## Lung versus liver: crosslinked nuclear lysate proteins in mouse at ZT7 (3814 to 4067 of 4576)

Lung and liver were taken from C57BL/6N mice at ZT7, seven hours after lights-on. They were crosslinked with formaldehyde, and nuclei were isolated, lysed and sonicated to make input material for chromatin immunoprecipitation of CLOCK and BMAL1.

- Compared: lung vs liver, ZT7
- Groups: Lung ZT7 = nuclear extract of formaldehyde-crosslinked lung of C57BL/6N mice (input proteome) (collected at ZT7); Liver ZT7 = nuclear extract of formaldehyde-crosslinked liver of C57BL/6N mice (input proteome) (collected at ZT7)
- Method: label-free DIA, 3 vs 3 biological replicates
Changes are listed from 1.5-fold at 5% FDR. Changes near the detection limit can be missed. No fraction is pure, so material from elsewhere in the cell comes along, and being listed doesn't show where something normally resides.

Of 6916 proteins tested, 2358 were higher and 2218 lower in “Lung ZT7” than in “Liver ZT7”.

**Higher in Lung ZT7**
- Aminoacylase-1 (Acy1) [Q99JW2]	2x, q=0.02
- F-BAR domain only protein 2 (Fcho2) [Q3UQN2]	2x, q=0.0003
- F-actin-capping protein subunit alpha-1 (Capza1) [P47753]	2x, q=0.002
- Protein Z-dependent protease inhibitor (Serpina10) [Q8R121]	2x, q=0.004
- Trafficking protein particle complex subunit 12 (Trappc12) [Q8K2L8]	2x, q=0.0007
- V-type proton ATPase subunit H (Atp6v1h) [Q8BVE3]	2x, q=0.02
- LIM and senescent cell antigen-like-containing domain protein 2 (Lims2) [Q91XD2]	2x, q=0.004
- Ankycorbin (Rai14) [Q9EP71]	2x, q=0.0002
- Cytohesin-2 (Cyth2) [P63034]	2x, q=0.01
- Sorting nexin-33 (Snx33) [Q4VAA7]	2x, q=0.0007
- Histone PARylation factor 1 (Hpf1) [Q8CFE2]	2x, q=0.006
- Methanethiol oxidase (Selenbp1) [P17563]	2x, q=0.008
- Thioredoxin-related transmembrane protein 1 (Tmx1) [Q8VBT0]	1.9x, q=0.009
- Protein lin-7 homolog C (Lin7c) [O88952]	1.9x, q=0.0003
- V-type proton ATPase subunit E 1 (Atp6v1e1) [P50518]	1.9x, q=0.0004
- Coiled-coil domain-containing protein 127 (Ccdc127) [Q3TC33]	1.9x, q=0.05
- Chromobox protein homolog 5 (Cbx5) [Q61686]	1.9x, q=0.0003
- Isochorismatase domain-containing protein 1 (Isoc1) [Q91V64]	1.9x, q=0.0003
- Ankyrin repeat and IBR domain-containing protein 1 (Ankib1) [Q6ZPS6]	1.9x, q=0.01
- Prohibitin 1 (Phb1) [P67778]	1.9x, q=0.02
- F-box only protein 30 (Fbxo30) [Q8BJL1]	1.9x, q=0.004
- Protein SGT1 homolog (Sugt1) [Q9CX34]	1.9x, q=0.02
- NEDD4-like E3 ubiquitin-protein ligase WWP1 (Wwp1) [Q8BZZ3]	1.9x, q=0.002
- Caldesmon 1 (Cald1) [E9QA15]	1.9x, q=0.001
- Rho guanine nucleotide exchange factor 5 (Arhgef5) [E9Q7D5]	1.9x, q=0.007
- NADH dehydrogenase [ubiquinone] flavoprotein 1, mitochondrial (Ndufv1) [Q91YT0]	1.9x, q=0.02
- CD2-associated protein (Cd2ap) [Q9JLQ0]	1.9x, q=0.0003
- Protein phosphatase 1 regulatory subunit 12C (Ppp1r12c) [Q3UMT1]	1.9x, q=0.004
- Lysosomal Pro-X carboxypeptidase (Prcp) [Q7TMR0]	1.9x, q=0.0005
- mRNA-decapping enzyme 1A (Dcp1a) [Q91YD3]	1.9x, q=0.0004
- Chaperone Ric-8A (Ric8a) [Q3TIR3]	1.9x, q=0.004
- Sorting nexin-18 (Snx18) [Q91ZR2]	1.9x, q=0.0004
- Neutral alpha-glucosidase AB (Ganab) [Q8BHN3]	1.9x, q=0.02
- BCL2/adenovirus E1B 19 kDa protein-interacting protein 3-like (Bnip3l) [Q9Z2F7]	1.9x, q=0.001
- DCN1-like protein 1 (Dcun1d1) [Q9QZ73]	1.9x, q=0.005
- Synaptosomal-associated protein 29 (Snap29) [Q9ERB0]	1.9x, q=0.003
- Supervillin (Svil) [Q8K4L3]	1.9x, q=0.0004
- Erbin (Erbin) [Q80TH2]	1.9x, q=0.002
- Neogenin (Neo1) [P97798]	1.9x, q=0.0007
- Methylosome protein WDR77 (Wdr77) [Q99J09]	1.9x, q=0.002
- E3 ubiquitin-protein ligase UBR1 (Ubr1) [O70481]	1.9x, q=0.007
- SH3 domain-binding protein 5 (Sh3bp5) [Q9Z131]	1.9x, q=0.03
- 2-aminoethanethiol dioxygenase (Ado) [Q6PDY2]	1.9x, q=0.01
- Histidine--tRNA ligase, cytoplasmic (Hars1) [Q61035]	1.9x, q=0.0002
- Ubiquitin-conjugating enzyme E2 Z (Ube2z) [Q3UE37]	1.9x, q=0.04
- Tectonin beta-propeller repeat-containing protein 1 (Tecpr1) [Q80VP0]	1.9x, q=0.002
- F-box/LRR-repeat protein 20 (Fbxl20) [Q9CZV8]	1.9x, q=0.002
- Geranylgeranyl transferase type-1 subunit beta (Pggt1b) [Q8BUY9]	1.9x, q=0.0005
- CLIP-associating protein 2 (Clasp2) [Q8BRT1]	1.9x, q=0.001
- Spermatogenesis-defective protein 39 homolog (Vipas39) [Q8BGQ1]	1.9x, q=0.01
- Phosphatidate phosphatase LPIN2 (Lpin2) [Q99PI5]	1.9x, q=0.0007
- Aconitate hydratase, mitochondrial (Aco2) [Q99KI0]	1.9x, q=0.006
- Damage-control phosphatase ARMT1 (Armt1) [A6H630]	1.9x, q=0.01
- V-type proton ATPase subunit d 1 (Atp6v0d1) [P51863]	1.9x, q=0.0002
- ATP synthase F(1) complex subunit delta, mitochondrial (Atp5f1d) [Q9D3D9]	1.9x, q=0.002
- Rho GTPase-activating protein 17 (Arhgap17) [Q3UIA2]	1.9x, q=0.0003
- Casein kinase I isoform gamma-3 (Csnk1g3) [Q8C4X2]	1.9x, q=0.01
- Sodium/potassium-transporting ATPase subunit beta-1 (Atp1b1) [P14094]	1.9x, q=0.008
- Prostaglandin reductase 2 (Ptgr2) [Q8VDQ1]	1.9x, q=0.005
- Actin-related protein 2 (Actr2) [P61161]	1.9x, q=0.0004
- Proton-coupled zinc antiporter SLC30A1 (Slc30a1) [Q60738]	1.9x, q=0.003
- UBX domain-containing protein 6 (Ubxn6) [Q99PL6]	1.9x, q=0.008
- Transmembrane emp24 domain-containing protein 9 (Tmed9) [Q99KF1]	1.9x, q=0.001
- Apoptosis-stimulating of p53 protein 1 (Ppp1r13b) [Q62415]	1.9x, q=0.02
- Dipeptidyl peptidase 8 (Dpp8) [Q80YA7]	1.9x, q=0.002
- Trafficking protein particle complex subunit 1 (Trappc1) [Q5NCF2]	1.9x, q=0.0006
- ATP synthase F(0) complex subunit 8 (Mtatp8) [P03930]	1.9x, q=0.004
- Phosphatidylinositol 5-phosphate 4-kinase type-2 alpha (Pip4k2a) [O70172]	1.9x, q=0.007
- Alpha-enolase (Eno1) [P17182]	1.9x, q=0.0009
- Glycosaminoglycan xylosylkinase (Fam20b) [Q8VCS3]	1.9x, q=0.03
- Ubiquitin-like modifier-activating enzyme 7 (Uba7) [Q9DBK7]	1.9x, q=0.009
- Protocadherin 18 (Pcdh18) [Q8VHR0]	1.9x, q=0.004
- Serine/threonine-protein phosphatase PP1-alpha catalytic subunit (Ppp1ca) [P62137]	1.9x, q=0.0003
- Adenylate cyclase type 6 (Adcy6) [Q01341]	1.9x, q=0.008
- S-methyl-5'-thioadenosine phosphorylase (Mtap) [Q9CQ65]	1.9x, q=0.008
- Syndecan-2 (Sdc2) [P43407]	1.9x, q=0.0007
- BLOC-1-related complex subunit 8 (Borcs8) [Q9D6Y4]	1.9x, q=0.02
- Cofilin-2 (Cfl2) [P45591]	1.9x, q=0.0006
- Alkaline phosphatase, tissue-nonspecific isozyme (Alpl) [P09242]	1.9x, q=0.01
- Isoleucine--tRNA ligase, mitochondrial (Iars2) [Q8BIJ6]	1.9x, q=0.01
- Selenide, water dikinase 1 (Sephs1) [Q8BH69]	1.9x, q=0.0006
- NADH dehydrogenase [ubiquinone] 1 beta subcomplex subunit 7 (Ndufb7) [Q9CR61]	1.9x, q=0.02
- Complement component C8 alpha chain (C8a) [Q8K182]	1.9x, q=0.002
- Transmembrane protein 160 (Tmem160) [Q9D938]	1.9x, q=0.004
- Cytosolic 5'-nucleotidase 3A (Nt5c3a) [Q9D020]	1.9x, q=0.0005
- Indolethylamine N-methyltransferase (Inmt) [P40936]	1.9x, q=0.0006
- Complement C1s-1 subcomponent (C1s1) [Q8CG14]	1.9x, q=0.001
- Plexin-C1 (Plxnc1) [Q9QZC2]	1.9x, q=0.006
- Actin-related protein 2/3 complex subunit 1B (Arpc1b) [Q9WV32]	1.9x, q=0.0005
- 5'-3' exonuclease PLD3 (Pld3) [O35405]	1.8x, q=0.02
- NADH dehydrogenase [ubiquinone] iron-sulfur protein 2, mitochondrial (Ndufs2) [Q91WD5]	1.8x, q=0.03
- Junction-mediating and -regulatory protein (Jmy) [Q9QXM1]	1.8x, q=0.03
- Membrane-associated guanylate kinase, WW and PDZ domain-containing protein 2 (Magi2) [Q9WVQ1]	1.8x, q=0.001
- Period circadian protein homolog 1 (Per1) [O35973]	1.8x, q=0.02
- Solute carrier family 38 member 10 (Slc38a10) [Q5I012]	1.8x, q=0.02
- Myocardin-related transcription factor B (Mrtfb) [P59759]	1.8x, q=0.001
- NADH dehydrogenase [ubiquinone] iron-sulfur protein 5 (Ndufs5) [Q99LY9]	1.8x, q=0.0005
- Pseudouridylate synthase RPUSD2 (Rpusd2) [Q149F1]	1.8x, q=0.04
- Tubulin polyglutamylase complex subunit 1 (Tpgs1) [Q99MS8]	1.8x, q=0.03
- NADH dehydrogenase [ubiquinone] 1 alpha subcomplex subunit 2 (Ndufa2) [Q9CQ75]	1.8x, q=0.002
- Sorting nexin-7 (Snx7) [Q9CY18]	1.8x, q=0.03
- P2X purinoceptor 4 (P2rx4) [Q9JJX6]	1.8x, q=0.01
- Myotubularin-related protein 13 (Sbf2) [E9PXF8]	1.8x, q=0.004
- Cysteine sulfinic acid decarboxylase (Csad) [Q9DBE0]	1.8x, q=0.003
- CLIP-associating protein 1 (Clasp1) [Q80TV8]	1.8x, q=0.001
- Serine/threonine-protein phosphatase 2A 56 kDa regulatory subunit alpha isoform (Ppp2r5a) [Q6PD03]	1.8x, q=0.02
- Protein NDRG1 (Ndrg1) [Q62433]	1.8x, q=0.03
- Calmodulin-regulated spectrin-associated protein 2 (Camsap2) [Q8C1B1]	1.8x, q=0.009
- 1-acyl-sn-glycerol-3-phosphate acyltransferase epsilon (Agpat5) [Q9D1E8]	1.8x, q=0.02
- CAAX prenyl protease 1 homolog (Zmpste24) [Q80W54]	1.8x, q=0.0009
- Proteasome subunit alpha type-4 (Psma4) [Q9R1P0]	1.8x, q=0.01
- Tubulin alpha-1C chain (Tuba1c) [P68373]	1.8x, q=0.0004
- Superoxide dismutase [Mn], mitochondrial (Sod2) [P09671]	1.8x, q=0.002
- Serine/threonine-protein kinase B-raf (Braf) [P28028]	1.8x, q=0.003
- Nuclear migration protein nudC (Nudc) [O35685]	1.8x, q=0.003
- Sp110 nuclear body protein (Sp110) [Q8BVK9]	1.8x, q=0.003
- Thioredoxin-like protein 1 (Txnl1) [Q8CDN6]	1.8x, q=0.002
- ADP-ribosylation factor-binding protein GGA1 (Gga1) [Q8R0H9]	1.8x, q=0.01
- TBC1 domain family member 4 (Tbc1d4) [Q8BYJ6]	1.8x, q=0.006
- Transketolase (Tkt) [P40142]	1.8x, q=0.04
- NADH dehydrogenase [ubiquinone] 1 alpha subcomplex subunit 13 (Ndufa13) [Q9ERS2]	1.8x, q=0.0007
- Dehydrogenase/reductase SDR family member 7 (Dhrs7) [Q9CXR1]	1.8x, q=0.03
- Neutral cholesterol ester hydrolase 1 (Nceh1) [Q8BLF1]	1.8x, q=0.01
- F-box only protein 22 (Fbxo22) [Q78JE5]	1.8x, q=0.02
- Rho-associated protein kinase 1 (Rock1) [P70335]	1.8x, q=0.005
- Protein flightless-1 homolog (Flii) [Q9JJ28]	1.8x, q=0.001
- Isoform of Q5NCJ0, Rap guanine nucleotide exchange factor (GEF) 6 (Rapgef6) [Q5NCJ4]	1.8x, q=0.006

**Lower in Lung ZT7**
- Aldehyde oxidase 1 (Aox1) [O54754]	1.9x, q=0.01
- Tyrosine-protein kinase BAZ1B (Baz1b) [Q9Z277]	1.9x, q=0.0005
- Hepatocyte nuclear factor 1-alpha (Hnf1a) [P22361]	1.9x, q=0.006
- GTP-binding protein 8 (Gtpbp8) [Q9CY28]	1.8x, q=0.004
- Galactose mutarotase (Galm) [Q8K157]	1.8x, q=0.001
- General transcription factor IIE subunit 2 (Gtf2e2) [Q9D902]	1.8x, q=0.008
- Scavenger receptor class B member 1 (Scarb1) [Q61009]	1.8x, q=0.02
- L-aminoadipate-semialdehyde dehydrogenase-phosphopantetheinyl transferase (Aasdhppt) [Q9CQF6]	1.8x, q=0.004
- Ran GTPase-activating protein 1 (Rangap1) [P46061]	1.8x, q=0.0003
- U1 small nuclear ribonucleoprotein A (Snrpa) [Q62189]	1.8x, q=0.05
- TGF-beta receptor type-2 (Tgfbr2) [Q62312]	1.8x, q=0.02
- Nuclear receptor subfamily 2 group C member 1 (Nr2c1) [Q505F1]	1.8x, q=0.008
- Myomegalin (Pde4dip) [Q80YT7]	1.8x, q=0.007
- Acyl-CoA-binding protein (Dbi) [P31786]	1.8x, q=0.0009
- SURP and G-patch domain-containing protein 1 (Sugp1) [Q8CH02]	1.8x, q=0.02
- Heterogeneous nuclear ribonucleoprotein M (Hnrnpm) [Q9D0E1]	1.8x, q=0.0009
- Superkiller complex protein 8 (Skic8) [Q9ERF3]	1.8x, q=0.001
- COMM domain-containing protein 10 (Commd10) [Q8JZY2]	1.8x, q=0.04
- Liprin-beta-2 (Ppfibp2) [O35711]	1.8x, q=0.001
- Large ribosomal subunit protein uL18m (Mrpl18) [Q9CQL5]	1.8x, q=0.01
- Ubiquitin carboxyl-terminal hydrolase 34 (Usp34) [Q6ZQ93]	1.8x, q=0.007
- TATA element modulatory factor (Tmf1) [B9EKI3]	1.8x, q=0.02
- Nicotinamide/nicotinic acid mononucleotide adenylyltransferase 3 (Nmnat3) [Q99JR6]	1.8x, q=0.0005
- Proteasome activator complex subunit 3 (Psme3) [P61290]	1.8x, q=0.005
- Ubiquitin carboxyl-terminal hydrolase 3 (Usp3) [Q91W36]	1.8x, q=0.03
- Developmentally-regulated GTP-binding protein 2 (Drg2) [Q9QXB9]	1.8x, q=0.006
- Transmembrane protein 126A (Tmem126a) [Q9D8Y1]	1.8x, q=0.05
- Nibrin (Nbn) [Q9R207]	1.8x, q=0.05
- Ubiquitin thioesterase otulin (Otulin) [Q3UCV8]	1.8x, q=0.01
- Gem-associated protein 2 (Gemin2) [Q9CQQ4]	1.8x, q=0.006
- Small ribosomal subunit protein uS15m (Mrps15) [Q9DC71]	1.8x, q=0.01
- R3H domain containing 1 (R3hdm1) [E9Q9Q2]	1.8x, q=0.02
- Peroxisomal membrane protein PEX13 (Pex13) [Q9D0K1]	1.8x, q=0.02
- Eukaryotic translation initiation factor 3 subunit D (Eif3d) [O70194]	1.8x, q=0.002
- RAF proto-oncogene serine/threonine-protein kinase (Raf1) [Q99N57]	1.8x, q=0.04
- SOSS complex subunit B1 (Nabp2) [Q8R2Y9]	1.8x, q=0.02
- ER membrane protein complex subunit 10 (Emc10) [Q3TAS6]	1.8x, q=0.02
- Glutamyl-tRNA(Gln) amidotransferase subunit B, mitochondrial (Gatb) [Q99JT1]	1.8x, q=0.02
- U6 snRNA-associated Sm-like protein LSm7 (Lsm7) [Q9CQQ8]	1.8x, q=0.03
- Large ribosomal subunit protein mL49 (Mrpl49) [Q9CQ40]	1.8x, q=0.002
- Microprocessor complex subunit DGCR8 (Dgcr8) [Q9EQM6]	1.8x, q=0.02
- Pre-mRNA-splicing factor RBM22 (Rbm22) [Q8BHS3]	1.8x, q=0.0009
- Death-associated protein kinase 1 (Dapk1) [Q80YE7]	1.8x, q=0.003
- Protein FAM50A (Fam50a) [Q9WV03]	1.8x, q=0.009
- Mitochondrial adenyl nucleotide antiporter SLC25A25 (Slc25a25) [A2ASZ8]	1.8x, q=0.003
- Propionyl-CoA carboxylase alpha chain, mitochondrial (Pcca) [Q91ZA3]	1.8x, q=0.004
- Peptide-N(4)-(N-acetyl-beta-glucosaminyl)asparagine amidase (Ngly1) [Q9JI78]	1.8x, q=0.03
- E3 ubiquitin-protein ligase UBR5 (Ubr5) [Q80TP3]	1.8x, q=0.009
- Thioredoxin, mitochondrial (Txn2) [P97493]	1.8x, q=0.002
- Cytoplasmic polyadenylation element-binding protein 4 (Cpeb4) [Q7TN98]	1.8x, q=0.03
- Protein PML (Pml) [Q60953]	1.8x, q=0.0009
- Receptor tyrosine-protein kinase erbB-3 (Erbb3) [Q61526]	1.8x, q=0.0008
- Coatomer subunit alpha (Copa) [Q8CIE6]	1.8x, q=0.001
- GrpE protein homolog 1, mitochondrial (Grpel1) [Q99LP6]	1.8x, q=0.007
- Stromal cell-derived factor 2-like protein 1 (Sdf2l1) [Q9ESP1]	1.8x, q=0.02
- Signal peptidase complex subunit 3 (Spcs3) [Q6ZWQ7]	1.8x, q=0.003
- Elongation factor 1-beta (Eef1b) [O70251]	1.8x, q=0.003
- Nucleoporin SEH1 (Seh1l) [Q8R2U0]	1.8x, q=0.03
- GTP:AMP phosphotransferase AK3, mitochondrial (Ak3) [Q9WTP7]	1.8x, q=0.0005
- Aspartyl/asparaginyl beta-hydroxylase (Asph) [Q8BSY0]	1.8x, q=0.002
- Cleavage stimulation factor subunit 2 tau variant (Cstf2t) [Q8C7E9]	1.8x, q=0.02
- Cold shock domain-containing protein E1 (Csde1) [Q91W50]	1.8x, q=0.0004
- RNA binding motif protein 6 (Rbm6) [S4R1W5]	1.8x, q=0.003
- Carnitine O-palmitoyltransferase 1, liver isoform (Cpt1a) [P97742]	1.8x, q=0.003
- Homer protein homolog 1 (Homer1) [Q9Z2Y3]	1.8x, q=0.01
- Protein jagunal homolog 1 (Jagn1) [Q5XKN4]	1.8x, q=0.02
- GRIP and coiled-coil domain-containing protein 2 (Gcc2) [Q8CHG3]	1.8x, q=0.002
- Transcription factor 7-like 2 (Tcf7l2) [Q924A0]	1.8x, q=0.007
- Protein DDI1 homolog 2 (Ddi2) [A2ADY9]	1.8x, q=0.007
- DnaJ homolog subfamily A member 2 (Dnaja2) [Q9QYJ0]	1.8x, q=0.0003
- Serine/threonine-protein phosphatase 4 regulatory subunit 3A (Ppp4r3a) [Q6P2K6]	1.8x, q=0.001
- Probable cytosolic iron-sulfur protein assembly protein CIAO1 (Ciao1) [Q99KN2]	1.8x, q=0.003
- ATP-citrate synthase (Acly) [Q91V92]	1.8x, q=0.0005
- RNA-binding protein Raly (Raly) [Q64012]	1.8x, q=0.02
- Isobutyryl-CoA dehydrogenase, mitochondrial (Acad8) [Q9D7B6]	1.8x, q=0.004
- Receptor-type tyrosine-protein phosphatase delta (Ptprd) [Q64487]	1.8x, q=0.0005
- Nuclear inhibitor of protein phosphatase 1 (Ppp1r8) [Q8R3G1]	1.8x, q=0.02
- General transcription factor IIF subunit 1 (Gtf2f1) [Q3THK3]	1.8x, q=0.02
- COX assembly mitochondrial protein 2 homolog (Cmc2) [Q8K199]	1.8x, q=0.0009
- Splicing factor 3A subunit 3 (Sf3a3) [Q9D554]	1.8x, q=0.001
- SR-related CTD-associated factor 11 (Scaf11) [E9PZM7]	1.8x, q=0.02
- Leucine--tRNA ligase, cytoplasmic (Lars1) [Q8BMJ2]	1.8x, q=0.0008
- Protein mono-ADP-ribosyltransferase PARP14 (Parp14) [Q2EMV9]	1.8x, q=0.004
- RNA-binding protein 8A (Rbm8a) [Q9CWZ3]	1.8x, q=0.02
- eEF1A lysine and N-terminal methyltransferase (Mettl13) [Q91YR5]	1.8x, q=0.001
- Derlin-1 (Derl1) [Q99J56]	1.8x, q=0.002
- Coiled-coil domain-containing protein 22 (Ccdc22) [Q9JIG7]	1.8x, q=0.0005
- Target of EGR1 protein 1 (Toe1) [Q9D2E2]	1.8x, q=0.008
- Isoform of Q91V76, RIKEN cDNA 4931406C07 gene (4931406C07Rik) [A0A1L1SSF8]	1.8x, q=0.006
- Proteasome adapter and scaffold protein ECM29 (Ecpas) [Q6PDI5]	1.8x, q=0.002
- D-dopachrome decarboxylase (Ddt) [O35215]	1.8x, q=0.006
- Protein VAC14 homolog (Vac14) [Q80WQ2]	1.8x, q=0.002
- Multiple myeloma tumor-associated protein 2 homolog (Mmtag2) [Q99LX5]	1.8x, q=0.01
- Heterogeneous nuclear ribonucleoprotein K (Hnrnpk) [P61979]	1.8x, q=0.007
- Coatomer subunit beta' (Copb2) [O55029]	1.8x, q=0.0004
- Protein IWS1 homolog (Iws1) [Q8C1D8]	1.7x, q=0.02
- Arginine/serine-rich coiled-coil protein 2 (Rsrc2) [A2RTL5]	1.7x, q=0.05
- Protein YIPF5 (Yipf5) [Q9EQQ2]	1.7x, q=0.002
- 17S U2 SnRNP complex component HTATSF1 (Htatsf1) [Q8BGC0]	1.7x, q=0.0006
- Poly [ADP-ribose] polymerase 1 (Parp1) [P11103]	1.7x, q=0.0005
- FACT complex subunit SPT16 (Supt16h) [Q920B9]	1.7x, q=0.0008
- Serine hydrolase-like protein (Serhl) [Q9EPB5]	1.7x, q=0.001
- ATPase family AAA domain-containing protein 2 (Atad2) [Q8CDM1]	1.7x, q=0.03
- U4/U6.U5 small nuclear ribonucleoprotein 27 kDa protein (Snrnp27) [Q8K194]	1.7x, q=0.005
- Mediator of RNA polymerase II transcription subunit 1 (Med1) [Q925J9]	1.7x, q=0.009
- Mitochondrial peptide methionine sulfoxide reductase (Msra) [Q9D6Y7]	1.7x, q=0.001
- AN1-type zinc finger protein 2B (Zfand2b) [Q91X58]	1.7x, q=0.007
- Zinc finger CCCH-type antiviral protein 1 (Zc3hav1) [Q3UPF5]	1.7x, q=0.0004
- Eukaryotic translation initiation factor 2 subunit 1 (Eif2s1) [Q6ZWX6]	1.7x, q=0.0007
- E3 ubiquitin-protein ligase HECTD1 (Hectd1) [Q69ZR2]	1.7x, q=0.004
- Transformer-2 protein homolog beta (Tra2b) [P62996]	1.7x, q=0.0004
- Nuclear receptor corepressor 1 (Ncor1) [Q60974]	1.7x, q=0.009
- Pre-mRNA-processing factor 17 (Cdc40) [Q9DC48]	1.7x, q=0.001
- Transcriptional adapter 3 (Tada3) [Q8R0L9]	1.7x, q=0.04
- Succinate dehydrogenase assembly factor 1, mitochondrial (Sdhaf1) [Q3U276]	1.7x, q=0.02
- DNA topoisomerase 2-beta (Top2b) [Q64511]	1.7x, q=0.002
- Liver carboxylesterase 1 (Ces1) [Q8VCC2]	1.7x, q=0.008
- COMM domain-containing protein 9 (Commd9) [Q8K2Q0]	1.7x, q=0.003
- Delta(3,5)-Delta(2,4)-dienoyl-CoA isomerase, mitochondrial (Ech1) [O35459]	1.7x, q=0.001
- Large ribosomal subunit protein uL24m (Mrpl24) [Q9CQ06]	1.7x, q=0.002
- Tetratricopeptide repeat protein 9C (Ttc9c) [Q810A3]	1.7x, q=0.008
- Zinc finger protein 280D (Znf280d) [Q68FE8]	1.7x, q=0.04
- Acyl-coenzyme A thioesterase 3 (Acot3) [Q9QYR7]	1.7x, q=0.03
- Signal peptidase complex subunit 2 (Spcs2) [Q9CYN2]	1.7x, q=0.003
- Mitochondrial import inner membrane translocase subunit TIM14 (Dnajc19) [Q9CQV7]	1.7x, q=0.002
- Splicing factor 3B subunit 3 (Sf3b3) [Q921M3]	1.7x, q=0.0006
- Nuclear receptor coactivator 5 (Ncoa5) [Q91W39]	1.7x, q=0.001